## MRPS2 (Mitochondrial ribosomal protein S2), Chlorocebus sabaeus

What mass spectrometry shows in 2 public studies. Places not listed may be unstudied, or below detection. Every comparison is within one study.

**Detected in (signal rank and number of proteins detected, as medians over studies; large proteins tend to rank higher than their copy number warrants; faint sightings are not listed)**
• COS-7 cells; #1600 of 7900 (1 study)
• Vero E6 cells (Chlorocebus sabaeus with Severe acute respiratory syndrome coronavirus 2); #2900 of 6100 (1 study)
• Vero E6 cells; #3100 of 6100 (1 study)